Arabidopsis thaliana At2g45990 – Ribosomal RNA small subunit methyltransferase G [AT2G45990]

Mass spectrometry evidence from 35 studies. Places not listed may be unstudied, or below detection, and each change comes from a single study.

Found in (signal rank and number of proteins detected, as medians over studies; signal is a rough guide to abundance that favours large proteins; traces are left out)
* whole plant; #1300 of 4600 (5 studies, 940 to 2000)
* dry seed; #1000 of 2800 (1 study)
* seedling; #1300 of 4100 (10 studies, middle half 1100 to 1800)
* shoot; #1400 of 5000 (2 studies, 820 to 2000)
* leaf; #1100 of 2600 (11 studies, middle half 860 to 1400)
* seedling (Arabidopsis thaliana with Actinacidiphila cocklensis); #1000 of 2400 (1 study)
* seedling (Arabidopsis thaliana with Actinacidiphila bryophytorum); #1000 of 2400 (1 study)
* leaf epidermis (Arabidopsis thaliana with Fusarium graminearum); #1400 of 3600 (1 study)
* seed; #2100 of 7800 (1 study)
* leaf epidermis; #1500 of 3700 (1 study)
* rosette; #1500 of 2500 (1 study)
* root; #2900 of 6600 (3 studies, 1500 to 4800)

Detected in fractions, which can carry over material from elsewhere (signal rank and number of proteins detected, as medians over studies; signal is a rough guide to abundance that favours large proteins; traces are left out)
* cell suspension culture, soluble fraction; #680 of 6000 (1 study)
* seed, monosomes; #1700 of 6300 (1 study)

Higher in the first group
* Cvi-0 vs Col-0, imbibed seeds, monosomal fraction — seeds of Arabidopsis thaliana accession Cvi-0 vs seeds of Arabidopsis thaliana accession Col-0 — 2.1× (n=3)
* 24 h white light vs 0 h (etiolated) — whole seedlings of Arabidopsis thaliana Col-0 grown 3 days in the dark — 1.7× (n=3)
* 48 h white light vs 0 h (etiolated) — whole seedlings of Arabidopsis thaliana Col-0 grown 3 days in the dark — 2.5× (n=3)
* 72 h white light vs 0 h (etiolated) — whole seedlings of Arabidopsis thaliana Col-0 grown 3 days in the dark — 2.2× (n=3)
* 96 h white light vs 0 h (etiolated) — whole seedlings of Arabidopsis thaliana Col-0 grown 3 days in the dark — 2.4× (n=3)

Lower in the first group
* 48 h vs 26 h after imbibition — seeds of Arabidopsis thaliana Col-0 — 2.1× (n=3)